Title: Xenopus tropicalis cbx3, Chromobox 3 [A0A803J7K5]

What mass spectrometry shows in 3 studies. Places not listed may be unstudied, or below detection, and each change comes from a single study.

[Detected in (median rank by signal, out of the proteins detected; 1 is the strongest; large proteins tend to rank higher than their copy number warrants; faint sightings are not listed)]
  embryo [#1100 of 1900 (1 study)]
  toe tip [#1500 of 2300 (1 study)]

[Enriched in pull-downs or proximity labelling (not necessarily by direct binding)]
  HA-E2f1 pull-down vs control pull-down — anti-HA immunoprecipitates from stage 8 Xenopus tropicalis embryos — quantified only in E2f1 IP (n=2)